== Band 4.1-like protein 5 (Epb41l5) in Mus musculus ==

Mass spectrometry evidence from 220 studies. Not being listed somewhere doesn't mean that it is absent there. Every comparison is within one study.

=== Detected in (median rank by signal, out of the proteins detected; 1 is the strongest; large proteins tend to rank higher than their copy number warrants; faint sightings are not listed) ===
glomeruli	rank 470 of 9700 (1 study)
kidney glomerulus	rank 620 of 8800 (1 study)
glomerulus	rank 1100 of 4200 (5 studies, 1000 to 1200)
lung	rank 1300 of 5700 (17 studies, middle half 940 to 2200)
cancer-associated fibroblasts	rank 1400 of 5500 (1 study)
cortical thymic epithelial cells	rank 1000 of 2900 (1 study)
mIMCD-3 cells	rank 1400 of 5100 (2 studies, 1100 to 1700)
podocytes	rank 1500 of 5500 (2 studies, 120 to 2900)
kidney tubules	rank 1600 of 6100 (2 studies, 1500 to 1700)
pancreas	rank 1800 of 7400 (2 studies, 1100 to 2400)
gastric epithelial cells	rank 1400 of 4400 (1 study)
oocytes	rank 1300 of 3600 (3 studies, 630 to 1400)
retinal progenitor cells	rank 1500 of 4700 (1 study)
kidney	rank 1800 of 5800 (20 studies, middle half 1500 to 2200)
MII oocytes	rank 1700 of 5200 (3 studies, 1600 to 2400)
alveolar type 2 cells	rank 1500 of 3700 (1 study)
spermatocytes	rank 2100 of 7000 (1 study)
pancreatic cancer cells	rank 2100 of 7100 (1 study)
blastocyst	rank 1800 of 5100 (2 studies)
kidney cortex	rank 1100 of 1800 (1 study)
late 2-cell embryo	rank 1900 of 5200 (2 studies, 1800 to 2000)
LM3 cells	rank 2000 of 5800 (1 study)
late 1-cell embryo	rank 2000 of 5200 (2 studies, 1800 to 2200)
oocytes and preimplantation embryos	rank 1400 of 2600 (1 study)
hepatocytes	rank 2400 of 7100 (2 studies, 2000 to 2800)
neural retina	rank 2300 of 6200 (2 studies, 2100 to 2500)
anterior presomitic mesoderm	rank 2600 of 7500 (1 study)
lung tumor	rank 2200 of 5500 (1 study)
somites	rank 2700 of 7500 (1 study)
2-cell embryo	rank 1500 of 2200 (1 study)
abscess interface (Mus musculus with Staphylococcus aureus)	rank 1500 of 2200 (1 study)
liver	rank 2300 of 5300 (60 studies, middle half 1900 to 2900)
embryo head	rank 2700 of 7400 (1 study)
head	rank 2400 of 5800 (1 study)
ML-1 cells	rank 2700 of 7000 (1 study)
posterior presomitic mesoderm	rank 2900 of 7400 (1 study)
mesangial cells	rank 2000 of 3500 (1 study)
KP-1 cells	rank 2000 of 3600 (1 study)
kidney medullary cells	rank 2200 of 4200 (1 study)
colon epithelial cells	rank 2900 of 6800 (3 studies, 2500 to 3000)
spinal cord neural stem cells	rank 2600 of 5400 (1 study)
embryo	rank 2600 of 5400 (2 studies, 2200 to 3000)
full-grown oocytes	rank 2200 of 3800 (2 studies, 1700 to 2700)
intestinal organoids	rank 2600 of 5300 (2 studies, 1900 to 3300)
embryonic stem cells	rank 3000 of 6800 (9 studies, middle half 2800 to 3500)
muscle	rank 2200 of 3500 (1 study)
spermatogonia	rank 3200 of 7300 (1 study)
primary hepatocytes	rank 2600 of 4900 (2 studies, 2200 to 3100)
pre-B cells	rank 2100 of 3100 (1 study)
retina	rank 2600 of 4800 (7 studies, 1500 to 3900)
neocortex	rank 2700 of 5100 (1 study)
B16-F10 cells	rank 3300 of 7400 (1 study)
small intestine epithelium	rank 2800 of 4900 (1 study)
CGR8 cells	rank 3100 of 6000 (1 study)
iKras PDAC cells	rank 2900 of 5100 (1 study)
cortical neurons	rank 3300 of 6600 (2 studies, 860 to 5800)
AML12 cells	rank 3100 of 5800 (2 studies, 2800 to 3400)
colon epithelium (Mus musculus with Citrobacter rodentium)	rank 3300 of 6300 (1 study)
Paneth cells (Mus musculus with Salmonella enterica)	rank 2800 of 4600 (1 study)
nucleus pulposus	rank 2700 of 4300 (1 study)
GT1-7 cells	rank 2700 of 4200 (1 study)
reprogrammed hepatocytes	rank 2700 of 3800 (1 study)
Paneth cells	rank 2900 of 4600 (1 study)
gastruloids	rank 3100 of 5000 (1 study)
MH22a cells	rank 3600 of 6300 (1 study)
small intestine	rank 3700 of 6900 (1 study)
Ba/F3 cells	rank 3500 of 5700 (1 study)
stomach	rank 4000 of 7700 (3 studies, 3300 to 4500)
lung fibroblasts	rank 3900 of 7100 (1 study)
brain endothelial cells	rank 4000 of 7200 (1 study)
intestinal epithelial cells	rank 4000 of 7300 (1 study)
colon	rank 4600 of 9400 (2 studies, 4200 to 4900)
pancreatic cancer organoids	rank 3400 of 5100 (1 study)
small cell lung cancer cells	rank 3600 of 5700 (1 study)
hippocampal neurons	rank 4300 of 8000 (1 study)
cortical astrocytes	rank 4000 of 6500 (1 study)
mini-oocytes	rank 3900 of 6000 (1 study)
embryonic fibroblasts	rank 4100 of 6700 (1 study)
B16 cells	rank 3800 of 5600 (1 study)
ovary	rank 3900 of 5900 (1 study)
pancreatic islets	rank 4700 of 8500 (2 studies, 4700 to 4800)
round spermatids	rank 4300 of 7000 (1 study)
Neuro-2a cells	rank 4400 of 7200 (2 studies)
forebrain	rank 4600 of 7600 (1 study)
NIH-3T3 cells	rank 4000 of 5700 (1 study)
testis	rank 5000 of 8400 (3 studies, 3800 to 5300)
hepatoma cells	rank 5100 of 8600 (1 study)
gonadal white adipocytes	rank 4900 of 7600 (1 study)
large intestine	rank 4800 of 7300 (1 study)
spinal cord stem cell cultures	rank 4900 of 7700 (1 study)
spinal cord	rank 4700 of 6900 (1 study)
brain	rank 5300 of 8400 (4 studies, 4100 to 5800)
Hepa 1-6 cells	rank 5300 of 7800 (1 study)
BV-2 cells	rank 5500 of 8100 (1 study)
striatum	rank 5700 of 8800 (1 study)
thalamus	rank 6100 of 8800 (1 study)

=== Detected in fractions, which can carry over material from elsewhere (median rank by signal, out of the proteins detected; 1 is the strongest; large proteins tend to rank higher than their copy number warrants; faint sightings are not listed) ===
lung, integral membranes	rank 510 of 2200 (1 study)
lung, nuclear extract	rank 990 of 7400 (1 study)

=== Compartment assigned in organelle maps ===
plasma membrane	cortical neurons, E14TG2a cells

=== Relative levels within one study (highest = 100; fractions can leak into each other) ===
podocytes 100, mesangial cells 1, glomerular endothelial cells 1
kidney 100, liver 69, brain 19
hippocampus 100, cerebellum 78, cerebral cortex 13
kidney 100, liver 66, brain 38
lung 100, kidney 45, liver 38, stomach 26, down to gonadal adipose tissue 11
fractions of neural stem cells: nucleus 100, whole 39, cytosol 27
fractions of 4T1 cells: small extracellular vesicles 100, large extracellular vesicles 74, blebbisomes 53, motile vesicles 53, down to 2800 g pellet 24

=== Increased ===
splenic CD23+ B cells from mice, purified and stimulated in vitro | TLR9 ligand added vs none, in wild-type B cells stimulated with anti-IgM and anti-CD40 | 2.4× (n=4)
splenic CD23+ B cells from mice, purified and stimulated in vitro | TLR9 ligand added vs none, in Rock1 knockout B cells stimulated with anti-IgM and anti-CD40 | 2.4× (n=4)
cultured Kras-driven mouse cancer cells (PMXS vector control line) | 24 h starvation vs untreated | 1.4× (n=3)
mouse embryonic fibroblasts and early iPSC colonies during reprogramming with Yamanaka factors | day 3 vs day 0 of reprogramming, wild-type | quantified only in WT day 3 (n=3)
mouse embryonic fibroblasts and early iPSC colonies during reprogramming with Yamanaka factors | day 3 vs day 0 of reprogramming, CYLD-deficient | quantified only in KO day 3 (n=3)
epiblast-like cells differentiated for 48 h from mouse J1 embryonic stem cells vs naive mouse J1 embryonic stem cells cultured in 2i/LIF | epiblast-like cells (48 h differentiation) vs naive embryonic stem cells, both wild type | 1.6× (n=3)
mouse embryonic stem cell-derived gastruloids | 96 h vs 0 h | 1.6× (n=3)
mouse embryonic stem cell-derived gastruloids | 120 h vs 0 h | 2.2× (n=3)
hippocampus of 10-week-old male mice | CMTR1 conditional knockout (Emx1-Cre) vs wild type | 1.4× (n=4)
kidney of C57BL/6J mice | 4 weeks vs 1 week of age | 2× (n=10)
cytoplasmic fraction of livers from 3-month-old C57BL/6 mice | p62 T352A knock-in vs p62 wild type, both with hepatocyte Atg7 knockout | 6.7×
liver of mice | long-acting glucagon analogue vs vehicle, chow diet | 2.1× (n=4)
quiescent primary lung fibroblasts from mice, grown to confluence in culture | 450 mOsm/l medium vs 350 mOsm/l control, both at 37 °C | 1.4× (n=2)
mouse embryonic fibroblast (MEF) cells | osmotic stress (sucrose 450 mosm/L, 24 h) vs control medium, both mock transfected | 2.4× (n=5)
mouse embryonic fibroblast (MEF) cells | osmotic stress (sucrose 450 mosm/L, 24 h) vs control medium, both Bpgm knockdown | 2.2× (n=5)
oocytes isolated from mouse ovaries | postnatal day 5 vs day 2 | 1.8× (n=6)
sorted male germ cells from mouse testis | round spermatids vs late diplotene spermatocytes | 2.5× (n=3)
testes of adult mice | Mov10l1 conditional knockout vs littermate control | 2.6× (n=5)

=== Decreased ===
cytoplasmic fraction of bone marrow cells from INR leukemic mice co-cultured with bone marrow endothelial cells | Compound 27 Elovl1 inhibitor (5 days) vs vehicle | 1.7× (n=3)
mouse E14Tg2a embryonic stem cells | serum/LIF steady state vs 2iL ground state | quantified only in 2iL ground state (n=3)
mouse E14Tg2a embryonic stem cells | epiblast-like stem cells (72 h) vs 2iL ground state | quantified only in 2iL ground state (n=3)
mouse E14Tg2a embryonic stem cells | 2iL to serum/LIF for 1 day vs 2iL | quantified only in 2iL ground state (n=3)
mini-gut organoids grown from mouse Lgr5+ intestinal stem cells in Matrigel | differentiated enterocyte-like state (Wnt inhibition with IWP-2) vs crypt-like state (Wnt stimulation with CHIR99021) | 2.4× (n=3)
mini-gut organoids grown in Matrigel from mouse Lgr5+ intestinal stem cells | differentiated (Wnt inhibition, IWP-2) vs crypt-like (Wnt stimulation, CHIR99021) | 2.3× (n=3)
kidney of adult mice | unilateral ureteral obstruction vs sham operation | 3.8× (n=5)
isolated glomeruli of mice | anti-THSD7A IgG vs control IgG, in wild-type mice | 1.5× (n=7)
mitochondria isolated from liver of adult C3H/HeJ mice | DEN-induced tumor vs saline-treated liver | 2.2× (n=8)
mitochondria isolated from liver of adult C3H/HeJ mice | DEN-induced tumor vs nontumor tissue of DEN-treated mice | 1.9× (n=9)
liver tissue of adult male C57BL/6N mice on a high-fat diet vs liver tissue of adult male C57BL/6N mice on a chow diet | high-fat diet vs chow diet, both vehicle-treated | 1.6× (n=3)
liver of adult male C57BL/6J mice | high-fat diet vs normal chow diet | 2.2× (n=2)
liver of mice | advanced NASH (fibrotic) vs normal | 1.6× (n=8)
liver of Ldlr-deficient mice | high-fat diet vs regular chow diet, 3 months | 3.1× (n=6)
cytoplasmic fraction of livers from 3-month-old C57BL/6 mice | hepatocyte-specific Atg7 knockout vs control | 4.4×
liver of adult male CD2F1 mice | C26 tumour-bearing cachexia vs PBS control, both vehicle-treated | 1.6× (n=4)
liver of mice | high-fat diet vs normal chow diet | 1.7× (n=8)
lung tissue of mice | bleomycin vs saline, in Vcan heterozygous mice | 1.8× (n=3)
oocyte-like cells (mini-oocytes) induced in culture from mouse embryonic stem cells vs fully grown oocytes collected from ovaries of mice | 4F mini-oocytes (day 21) vs in vivo fully grown oocytes | 1.9× (n=3)
right ventricle of mice | Pkp2 conditional knockout vs control | 1.6× (n=5)
back skin of adult mice | imiquimod with vehicle gel vs vehicle gel only | 1.8× (n=6)
sorted male germ cells from mouse testis | early pachytene vs zygotene spermatocytes | 1.5× (n=3)
sorted male germ cells from mouse testis | early diplotene vs late pachytene spermatocytes | 1.5× (n=3)
tears of adult female mice | corneal abrasion (18 h) vs basal, in Pax6+/+ mice | 2.2× (n=5)

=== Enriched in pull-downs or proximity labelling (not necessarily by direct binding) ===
anti-FLAG pull-downs from Hdac1/2 double-knockout mouse embryonic stem cells | wild-type HDAC1-Flag pull-down vs no-rescue control pull-down | 2.1× (n=4)
ChIP pull-downs of crosslinked chromatin from mouse liver | TRF2 ChIP vs IgG ChIP | 2.9× (n=4)
chromatin immunoprecipitates from formaldehyde-crosslinked lung of C57BL/6N mice | BMAL1 pull-down vs IgG control, ZT4 | 2.4× (n=3)
streptavidin pull-downs of APEX2-biotinylated proteins from the substantia nigra pars compacta of adult mice with Anxa1-Cre-targeted dopamine neurons | Anxa1-Cre APEX2 pull-down vs Cre-negative control, Lrrk2 G2019S vehicle | quantified only in G2019S vehicle (n=3)

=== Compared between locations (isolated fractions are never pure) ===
extracellular vesicles from mouse 4T1 breast cancer cells | MoVes vs small EVs | 1.6× lower (n=3)
extracellular vesicles from mouse 4T1 breast cancer cells | MoVes vs large EVs | 1.5× lower (n=3)
Mus musculus | cTECs vs mTECs | 1.5× higher (n=3)
FACS-sorted cells from mouse embryonic stem cell-derived gastruloids | BFP-positive vs reporter-negative cells | 1.9× lower (n=3)
Mus musculus | kidney vs brain | 5.2× higher (n=2)
Mus musculus | kidney vs brain | 2.6× higher (n=2)
Mus musculus | liver vs brain | 3.7× higher (n=2)
Mus musculus | liver vs brain | 1.8× higher (n=2)
Mus musculus nuclear extract | lung vs liver, ZT7 | 2.2× higher (n=3)
Mus musculus nuclear extract | lung vs liver, ZT10 | 3.5× higher (n=3)
mouse neural stem cells | nucleus vs whole cell input | 2.6× higher (n=4)
mouse neural stem cells | nucleus vs cytosol | 3.7× higher (n=4)
Mus musculus | podocytes vs endothelial cells | 1100× higher (n=5)
Mus musculus | outer nuclear layer vs photoreceptor segments, in control mice | 5× higher (n=6)

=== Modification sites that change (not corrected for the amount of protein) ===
S348 phosphorylation (Q8BGS1): mouse NMuMG mammary epithelial cells stably expressing the indicated construct | full-length Fgfr2 overexpression vs GFP | 1.6× lower (n=4)
S348 phosphorylation (Q8BGS1): mouse NMuMG mammary epithelial cells stably expressing the indicated construct | Fgfr2 lacking exon 18 overexpression vs GFP | 2.4× lower (n=4)
S348 phosphorylation (Q8BGS1): mouse NMuMG mammary epithelial cells stably expressing the indicated construct | Fgfr2 lacking exon 18 fused to Bicc1 vs full-length Fgfr2 fused to Bicc1 | 2× lower (n=3)
S366 phosphorylation (Q8BGS1): mouse NMuMG mammary epithelial cells stably expressing the indicated construct | full-length Fgfr2 overexpression vs GFP | 1.5× lower (n=4)
S366 phosphorylation (Q8BGS1): mouse NMuMG mammary epithelial cells stably expressing the indicated construct | Fgfr2 lacking exon 18 overexpression vs GFP | 2.3× lower (n=4)
S366 phosphorylation (Q8BGS1): mouse NMuMG mammary epithelial cells stably expressing the indicated construct | Fgfr2 lacking exon 18 vs full-length Fgfr2 | 1.5× lower (n=4)
S655 phosphorylation (Q8BGS1): mouse 3T3-L1 adipocytes differentiated in culture | insulin (100 nM, 10 min) vs no insulin, in control cells | quantified only in control insulin (n=6)